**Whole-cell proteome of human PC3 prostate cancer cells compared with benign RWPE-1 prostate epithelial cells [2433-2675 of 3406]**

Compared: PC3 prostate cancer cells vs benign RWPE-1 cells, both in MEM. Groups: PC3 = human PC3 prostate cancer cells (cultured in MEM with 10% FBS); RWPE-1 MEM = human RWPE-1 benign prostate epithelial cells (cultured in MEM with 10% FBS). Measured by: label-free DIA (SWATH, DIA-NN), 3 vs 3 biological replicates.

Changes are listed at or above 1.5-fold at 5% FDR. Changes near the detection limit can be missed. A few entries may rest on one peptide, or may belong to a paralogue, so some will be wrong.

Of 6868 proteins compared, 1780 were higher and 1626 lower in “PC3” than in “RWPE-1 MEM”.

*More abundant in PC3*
Gene name	Accession	Protein	Factor	Same direction in
MGAT2	Q10469	Alpha-1,6-mannosyl-glycoprotein 2-beta-N-acetylglucosaminyltransferase	1.9x	3/3
CDKN2C	P42773	Cyclin-dependent kinase 4 inhibitor C	1.9x	3/3
SAMD4A	Q9UPU9	Protein Smaug homolog 1	1.9x	3/3
ACAD8	Q9UKU7	Isobutyryl-CoA dehydrogenase, mitochondrial	1.9x	3/3
ADAM15	Q13444	Disintegrin and metalloproteinase domain-containing protein 15	1.9x	3/3
CD44	P16070	CD44 antigen	1.9x	3/3
ATP6V1B2	P21281	V-type proton ATPase subunit B, brain isoform	1.9x	3/3
MAF1	Q9H063	Repressor of RNA polymerase III transcription MAF1 homolog	1.9x	3/3
PDK2	Q15119	[Pyruvate dehydrogenase (acetyl-transferring)] kinase isozyme 2, mitochondrial	1.9x	3/3
ARHGAP12	Q8IWW6	Rho GTPase-activating protein 12	1.9x	3/3
CAPN7	Q9Y6W3	Calpain-7	1.9x	3/3
NTPCR	Q9BSD7	Cancer-related nucleoside-triphosphatase	1.9x	3/3
ADD3	Q9UEY8	Gamma-adducin	1.9x	3/3
HERPUD2	Q9BSE4	Homocysteine-responsive endoplasmic reticulum-resident ubiquitin-like domain member 2 protein	1.9x	3/3
TNRC6B	Q9UPQ9	Trinucleotide repeat-containing gene 6B protein	1.9x	3/3
BLOC1S6	Q9UL45	Biogenesis of lysosome-related organelles complex 1 subunit 6	1.9x	3/3
CFL1	P23528	Cofilin-1	1.9x	3/3
GMFB	P60983	Glia maturation factor beta	1.9x	3/3
DHRS7	Q9Y394	Dehydrogenase/reductase SDR family member 7	1.9x	3/3
SYPL1	Q16563	Synaptophysin-like protein 1	1.9x	3/3
PAIP1	Q9H074	Polyadenylate-binding protein-interacting protein 1	1.9x	3/3
PITPNM1	O00562	Membrane-associated phosphatidylinositol transfer protein 1	1.9x	3/3
CLSTN1	O94985	Calsyntenin-1	1.9x	3/3
SPPL2B	Q8TCT7	Signal peptide peptidase-like 2B	1.9x	3/3
PECR	Q9BY49	Peroxisomal trans-2-enoyl-CoA reductase	1.9x	3/3
SHCBP1	Q8NEM2	SHC SH2 domain-binding protein 1	1.9x	3/3
MAPDA	Q6DHV7	N6-Methyl-AMP deaminase	1.9x	3/3
CBX1	P83916	Chromobox protein homolog 1	1.9x	3/3
AMZ2	Q86W34	Archaemetzincin-2	1.9x	3/3
HIGD1A	Q9Y241	HIG1 domain family member 1A, mitochondrial	1.9x	3/3
TTC39C	Q8N584	Tetratricopeptide repeat protein 39C	1.9x	3/3
SNX9	Q9Y5X1	Sorting nexin-9	1.9x	3/3
DCAF7	P61962	DDB1- and CUL4-associated factor 7	1.9x	3/3
FOCAD	Q5VW36	Focadhesin	1.9x	3/3
SCAMP3	O14828	Secretory carrier-associated membrane protein 3	1.9x	3/3
RNF123	Q5XPI4	E3 ubiquitin-protein ligase RNF123	1.9x	3/3
POT1	Q9NUX5	Protection of telomeres protein 1	1.9x	3/3
SZRD1	Q7Z422	SUZ RNA-binding domain-containing	1.9x	3/3
SLC33A1	O00400	Acetyl-coenzyme A transporter 1	1.9x	3/3
SLC38A1	Q9H2H9	Sodium-coupled neutral amino acid symporter 1	1.9x	3/3
SLC25A29	Q8N8R3	Mitochondrial basic amino acids transporter	1.9x	3/3
CTDP1	Q9Y5B0	RNA polymerase II subunit A C-terminal domain phosphatase	1.9x	3/3
FAM91A1	Q658Y4	Protein FAM91A1	1.9x	3/3
NEU1	Q99519	Sialidase-1	1.9x	3/3
DERL1	Q9BUN8	Derlin-1	1.9x	3/3
TMEM126B	Q8IUX1	Complex I assembly factor TMEM126B, mitochondrial	1.9x	3/3
TTF2	Q9UNY4	Transcription termination factor 2	1.9x	3/3
SPTBN1	Q01082	Spectrin beta chain, non-erythrocytic 1	1.9x	3/3
AP5B1	Q2VPB7	AP-5 complex subunit beta-1	1.9x	3/3
EML3	Q32P44	Echinoderm microtubule-associated protein-like 3	1.9x	3/3
METTL2B	Q6P1Q9	tRNA N(3)-cytidine methyltransferase METTL2B	1.9x	3/3
MYO5C	Q9NQX4	Unconventional myosin-Vc	1.9x	3/3
PGS1	Q32NB8	CDP-diacylglycerol--glycerol-3-phosphate 3-phosphatidyltransferase, mitochondrial	1.9x	3/3
VPS18	Q9P253	Vacuolar protein sorting-associated protein 18 homolog	1.9x	3/3
CETN2	P41208	Centrin-2	1.9x	3/3
GGCX	P38435	Vitamin K-dependent gamma-carboxylase	1.9x	3/3
UROD	P06132	Uroporphyrinogen decarboxylase	1.9x	3/3
SLC35B1	P78383	Solute carrier family 35 member B1	1.9x	3/3
GYS1	P13807	Glycogen [starch] synthase, muscle	1.9x	3/3
VPS16	Q9H269	Vacuolar protein sorting-associated protein 16 homolog	1.9x	3/3
SLC38A2	Q96QD8	Sodium-coupled neutral amino acid symporter 2	1.9x	3/3
GAK	O14976	Cyclin-G-associated kinase	1.8x	3/3
IFT74	Q96LB3	Intraflagellar transport protein 74 homolog	1.8x	3/3
SNX4	O95219	Sorting nexin-4	1.8x	3/3
PSMD10	O75832	26S proteasome non-ATPase regulatory subunit 10	1.8x	3/3
ATP6V1C1	P21283	V-type proton ATPase subunit C 1	1.8x	3/3
TMEM161A	Q9NX61	Transmembrane protein 161A	1.8x	3/3
STK10	O94804	Serine/threonine-protein kinase 10	1.8x	3/3
ALG8	Q9BVK2	Dolichyl pyrophosphate Glc1Man9GlcNAc2 alpha-1,3-glucosyltransferase	1.8x	3/3
TRIM25	Q14258	E3 ubiquitin/ISG15 ligase TRIM25	1.8x	3/3
STBD1	O95210	Starch-binding domain-containing protein 1	1.8x	3/3
IRAK1	P51617	Interleukin-1 receptor-associated kinase 1	1.8x	3/3
CYB561	P49447	Transmembrane ascorbate-dependent reductase CYB561	1.8x	3/3
NAA25	Q14CX7	N-alpha-acetyltransferase 25, NatB auxiliary subunit	1.8x	3/3
NCAPG2	Q86XI2	Condensin-2 complex subunit G2	1.8x	3/3
NGLY1	Q96IV0	Peptide-N(4)-(N-acetyl-beta-glucosaminyl)asparagine amidase	1.8x	3/3
BCAP31	P51572	B-cell receptor-associated protein 31	1.8x	3/3
OGFOD3	Q6PK18	2-oxoglutarate and iron-dependent oxygenase domain-containing protein 3	1.8x	3/3
AK4	P27144	Adenylate kinase 4, mitochondrial	1.8x	3/3
SLC9A7	Q96T83	Sodium/hydrogen exchanger 7	1.8x	3/3
SMAD2	Q15796	Mothers against decapentaplegic homolog 2	1.8x	3/3
AGK	Q53H12	Acylglycerol kinase, mitochondrial	1.8x	3/3
PHIP	Q8WWQ0	PH-interacting protein	1.8x	3/3
CBR1	P16152	Carbonyl reductase [NADPH] 1	1.8x	3/3
SNX15	Q9NRS6	Sorting nexin-15	1.8x	3/3
NFU1	Q9UMS0	NFU1 iron-sulfur cluster scaffold homolog, mitochondrial	1.8x	3/3
ITGB5	P18084	Integrin beta-5	1.8x	3/3
SLC7A11	Q9UPY5	Cystine/glutamate transporter	1.8x	3/3
ITFG1	Q8TB96	T-cell immunomodulatory protein	1.8x	3/3
VPS11	Q9H270	Vacuolar protein sorting-associated protein 11 homolog	1.8x	3/3
RNF170	Q96K19	E3 ubiquitin-protein ligase RNF170	1.8x	3/3
DCAF10	Q5QP82	DDB1- and CUL4-associated factor 10	1.8x	3/3
EXOC6B	Q9Y2D4	Exocyst complex component 6B	1.8x	3/3
CCNDBP1	O95273	Cyclin-D1-binding protein 1	1.8x	3/3
GRSF1	Q12849	G-rich sequence factor 1	1.8x	3/3
FANCD2	Q9BXW9	Fanconi anemia group D2 protein	1.8x	3/3
PSMC3IP	Q9P2W1	Homologous-pairing protein 2 homolog	1.8x	2/2
STRN3	Q13033	Striatin-3	1.8x	3/3
CEP55	Q53EZ4	Centrosomal protein of 55 kDa	1.8x	3/3
TBC1D23	Q9NUY8	TBC1 domain family member 23	1.8x	3/3
PRKCZ	Q05513	Protein kinase C zeta type	1.8x	3/3
VPS26B	Q4G0F5	Vacuolar protein sorting-associated protein 26B	1.8x	3/3
HCFC2	Q9Y5Z7	Host cell factor 2	1.8x	3/3
VMA12	Q8N511	Vacuolar ATPase assembly protein VMA12	1.8x	3/3
RNF25	Q96BH1	E3 ubiquitin-protein ligase RNF25	1.8x	3/3
FGD4	Q96M96	FYVE, RhoGEF and PH domain-containing protein 4	1.8x	3/3
COPS7B	Q9H9Q2	COP9 signalosome complex subunit 7b	1.8x	3/3
AP5S1	Q9NUS5	AP-5 complex subunit sigma-1	1.8x	3/3
CHKA	P35790	Choline kinase alpha	1.8x	3/3
TMPPE	Q6ZT21	Transmembrane protein with metallophosphoesterase domain	1.8x	3/3
LRRC14	Q15048	Leucine-rich repeat-containing protein 14	1.8x	3/3
HSDL1	Q3SXM5	Inactive hydroxysteroid dehydrogenase-like protein 1	1.8x	3/3
PRKCSH	P14314	Glucosidase 2 subunit beta	1.8x	3/3
SNTB2	Q13425	Beta-2-syntrophin	1.8x	3/3
TYK2	P29597	Non-receptor tyrosine-protein kinase TYK2	1.8x	3/3
PALM2AKAP2	Q9Y2D5	PALM2-AKAP2 fusion protein	1.8x	3/3
WDR48	Q8TAF3	WD repeat-containing protein 48	1.8x	3/3
LRCH1	Q9Y2L9	Leucine-rich repeat and calponin homology domain-containing protein 1	1.8x	3/3
CLCC1	Q96S66	Chloride channel CLIC-like protein 1	1.8x	3/3
SLC30A9	Q6PML9	Proton-coupled zinc antiporter SLC30A9, mitochondrial	1.8x	3/3
SNX29	Q8TEQ0	Sorting nexin-29	1.8x	3/3

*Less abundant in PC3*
Gene	Protein id	Protein name	Factor	Same direction in
NSMCE2	Q96MF7	E3 SUMO-protein ligase NSE2	1.7x	3/3
ALDH1L2	Q3SY69	Mitochondrial 10-formyltetrahydrofolate dehydrogenase	1.7x	2/2
BCAS2	O75934	Pre-mRNA-splicing factor SPF27	1.7x	3/3
KCTD12	Q96CX2	BTB/POZ domain-containing protein KCTD12	1.7x	3/3
ADAT3	Q96EY9	Probable inactive tRNA-specific adenosine deaminase-like protein 3	1.7x	3/3
MAST4	O15021	Microtubule-associated serine/threonine-protein kinase 4	1.7x	3/3
DARS1	P14868	Aspartate--tRNA ligase, cytoplasmic	1.7x	3/3
MVD	P53602	Diphosphomevalonate decarboxylase	1.7x	3/3
CTNND1	O60716	Catenin delta-1	1.7x	3/3
TAF9	Q16594	Transcription initiation factor TFIID subunit 9	1.7x	3/3
SCAMP2	O15127	Secretory carrier-associated membrane protein 2	1.7x	3/3
RCC1	P18754	Regulator of chromosome condensation	1.7x	3/3
TEX10	Q9NXF1	Testis-expressed protein 10	1.7x	3/3
MTO1	Q9Y2Z2	5-taurinomethyluridine-[tRNA] synthase subunit MTO1, mitochondrial	1.7x	3/3
CUL3	Q13618	Cullin-3	1.7x	3/3
DHX9	Q08211	ATP-dependent RNA helicase A	1.7x	3/3
TAF7	Q15545	Transcription initiation factor TFIID subunit 7	1.7x	3/3
ZFAND6	Q6FIF0	AN1-type zinc finger protein 6	1.7x	2/2
GLYR1	Q49A26	Cytokine-like nuclear factor N-PAC	1.7x	3/3
METTL16	Q86W50	RNA N(6)-adenosine-methyltransferase METTL16	1.7x	3/3
ZC3H15	Q8WU90	Zinc finger CCCH domain-containing protein 15	1.7x	3/3
SAMD1	Q6SPF0	Sterile alpha motif domain-containing protein 1	1.7x	3/3
YARS1	P54577	Tyrosine--tRNA ligase, cytoplasmic	1.7x	3/3
PES1	O00541	Pescadillo homolog	1.7x	3/3
VRK1	Q99986	Serine/threonine-protein kinase VRK1	1.7x	3/3
NHLRC2	Q8NBF2	NHL repeat-containing protein 2	1.7x	3/3
BUB3	O43684	Mitotic checkpoint protein BUB3	1.7x	3/3
KIAA0513	O60268	Uncharacterized protein KIAA0513	1.7x	2/2
ANO6	Q4KMQ2	Anoctamin-6	1.7x	3/3
ANKRD13A	Q8IZ07	Ankyrin repeat domain-containing protein 13A	1.7x	3/3
REPS1	Q96D71	RalBP1-associated Eps domain-containing protein 1	1.7x	3/3
TAOK3	Q9H2K8	Serine/threonine-protein kinase TAO3	1.7x	3/3
PC	P11498	Pyruvate carboxylase, mitochondrial	1.7x	3/3
APOE	P02649	Apolipoprotein E	1.7x	3/3
RARS2	Q5T160	Probable arginine--tRNA ligase, mitochondrial	1.7x	3/3
ZNF148	Q9UQR1	Zinc finger protein 148	1.7x	3/3
ARPC1A	Q92747	Actin-related protein 2/3 complex subunit 1A	1.7x	3/3
RSL24D1	Q9UHA3	Probable ribosome biogenesis protein RLP24	1.7x	2/2
PLCD3	Q8N3E9	1-phosphatidylinositol 4,5-bisphosphate phosphodiesterase delta-3	1.7x	3/3
PRDX3	P30048	Thioredoxin-dependent peroxide reductase, mitochondrial	1.7x	3/3
NBEA	Q8NFP9	Neurobeachin	1.7x	3/3
RNASEH2C	Q8TDP1	Ribonuclease H2 subunit C	1.7x	3/3
TWNK	Q96RR1	Twinkle mtDNA helicase	1.7x	2/2
TOR1B	O14657	Torsin-1B	1.7x	3/3
THOP1	P52888	Thimet oligopeptidase	1.7x	3/3
HMGN5	P82970	High mobility group nucleosome-binding domain-containing protein 5	1.7x	3/3
XPC	Q01831	DNA repair protein complementing XP-C cells	1.7x	3/3
OTUD5	Q96G74	OTU domain-containing protein 5	1.7x	2/2
CRIPT	Q9P021	Cysteine-rich PDZ-binding protein	1.7x	3/3
SRSF1	Q07955	Serine/arginine-rich splicing factor 1	1.7x	3/3
GRWD1	Q9BQ67	Glutamate-rich WD repeat-containing protein 1	1.7x	3/3
PDLIM5	Q96HC4	PDZ and LIM domain protein 5	1.7x	3/3
DNAJC17	Q9NVM6	DnaJ homolog subfamily C member 17	1.7x	3/3
ROMO1	P60602	Reactive oxygen species modulator 1	1.7x	3/3
BPNT2	Q9NX62	Golgi-resident adenosine 3',5'-bisphosphate 3'-phosphatase	1.7x	3/3
PARN	O95453	Poly(A)-specific ribonuclease PARN	1.7x	3/3
NUFIP1	Q9UHK0	FMR1-interacting protein NUFIP1	1.7x	2/2
FHIP1A	Q05DH4	FHF complex subunit HOOK-interacting protein 1A	1.7x	2/2
DOLK	Q9UPQ8	Dolichol kinase	1.7x	2/2
CCDC59	Q9P031	Thyroid transcription factor 1-associated protein 26	1.7x	3/3
SNRPA	P09012	U1 small nuclear ribonucleoprotein A	1.7x	3/3
GPATCH11	Q8N954	G patch domain-containing protein 11	1.7x	3/3
EPS8L2	Q9H6S3	Epidermal growth factor receptor kinase substrate 8-like protein 2	1.7x	3/3
AFF4	Q9UHB7	AF4/FMR2 family member 4	1.7x	3/3
SNU13	P55769	NHP2-like protein 1	1.7x	3/3
CANX	P27824	Calnexin	1.7x	3/3
PREP	P48147	Prolyl endopeptidase	1.7x	3/3
ERAP1	Q9NZ08	Endoplasmic reticulum aminopeptidase 1	1.7x	3/3
MANSC4	A6NHS7	MANSC domain-containing protein 4	1.7x	3/3
PTBP3	O95758	Polypyrimidine tract-binding protein 3	1.6x	3/3
TAF5	Q15542	Transcription initiation factor TFIID subunit 5	1.6x	3/3
PXMP2	Q9NR77	Peroxisomal membrane protein 2	1.6x	3/3
SF3B5	Q9BWJ5	Splicing factor 3B subunit 5	1.6x	3/3
TMOD3	Q9NYL9	Tropomodulin-3	1.6x	3/3
ASB6	Q9NWX5	Ankyrin repeat and SOCS box protein 6	1.6x	3/3
MCUB	Q9NWR8	Calcium uniporter regulatory subunit MCUb, mitochondrial	1.6x	3/3
GNL3	Q9BVP2	Guanine nucleotide-binding protein-like 3	1.6x	3/3
CDC5L	Q99459	Cell division cycle 5-like protein	1.6x	3/3
DIS3	Q9Y2L1	Exosome complex exonuclease RRP44	1.6x	3/3
ETF1	P62495	Eukaryotic peptide chain release factor subunit 1	1.6x	3/3
TARS1	P26639	Threonine--tRNA ligase 1, cytoplasmic	1.6x	3/3
SERPINB5	P36952	Serpin B5	1.6x	3/3
MFAP1	P55081	Microfibrillar-associated protein 1	1.6x	3/3
ADGRG6	Q86SQ4	Adhesion G-protein coupled receptor G6	1.6x	3/3
SLC38A7	Q9NVC3	Sodium-coupled neutral amino acid transporter 7	1.6x	3/3
NUDT15	Q9NV35	Nucleotide triphosphate diphosphatase NUDT15	1.6x	3/3
EPS8L1	Q8TE68	Epidermal growth factor receptor kinase substrate 8-like protein 1	1.6x	3/3
RFC3	P40938	Replication factor C subunit 3	1.6x	3/3
SCO1	O75880	Protein SCO1 homolog, mitochondrial	1.6x	3/3
SPECC1	Q5M775	Cytospin-B	1.6x	3/3
CDKAL1	Q5VV42	Threonylcarbamoyladenosine tRNA methylthiotransferase	1.6x	3/3
SMU1	Q2TAY7	WD40 repeat-containing protein SMU1	1.6x	3/3
ANXA4	P09525	Annexin A4	1.6x	3/3
CHD2	O14647	Chromodomain-helicase-DNA-binding protein 2	1.6x	3/3
CEPT1	Q9Y6K0	Choline/ethanolaminephosphotransferase 1	1.6x	3/3
DHX15	O43143	ATP-dependent RNA helicase DHX15	1.6x	3/3
BANF1	O75531	Barrier-to-autointegration factor	1.6x	3/3
TEAD1	P28347	Transcriptional enhancer factor TEF-1	1.6x	3/3
RBMX	P38159	RNA-binding motif protein, X chromosome	1.6x	3/3
GATAD2B	Q8WXI9	Transcriptional repressor p66-beta	1.6x	3/3
MYBBP1A	Q9BQG0	Myb-binding protein 1A	1.6x	3/3
SNW1	Q13573	SNW domain-containing protein 1	1.6x	3/3
DRG2	P55039	Developmentally-regulated GTP-binding protein 2	1.6x	3/3
ILKAP	Q9H0C8	Integrin-linked kinase-associated serine/threonine phosphatase 2C	1.6x	3/3
PHF14	O94880	PHD finger protein 14	1.6x	3/3
ABCB10	Q9NRK6	ATP-binding cassette sub-family B member 10, mitochondrial	1.6x	3/3
HOMER1	Q86YM7	Homer protein homolog 1	1.6x	3/3
PSAT1	Q9Y617	Phosphoserine aminotransferase	1.6x	3/3
GEMIN8	Q9NWZ8	Gem-associated protein 8	1.6x	3/3
ENTR1	Q96C92	Endosome-associated-trafficking regulator 1	1.6x	3/3
MRPL47	Q9HD33	Large ribosomal subunit protein uL29m	1.6x	3/3
PRPF39	Q86UA1	Pre-mRNA-processing factor 39	1.6x	3/3
NCL	P19338	Nucleolin	1.6x	3/3
OAT	P04181	Ornithine aminotransferase, mitochondrial	1.6x	3/3
NOP56	O00567	Nucleolar protein 56	1.6x	3/3
CSNK2A2	P19784	Casein kinase II subunit alpha'	1.6x	3/3
HERC5	Q9UII4	E3 ISG15--protein ligase HERC5	1.6x	2/2
EED	O75530	Polycomb protein EED	1.6x	3/3
NCOA3	Q9Y6Q9	Nuclear receptor coactivator 3	1.6x	3/3
PTPRK	Q15262	Receptor-type tyrosine-protein phosphatase kappa	1.6x	3/3
LARP1	Q6PKG0	La-related protein 1	1.6x	3/3
ELAVL2	Q12926	ELAV-like protein 2	1.6x	3/3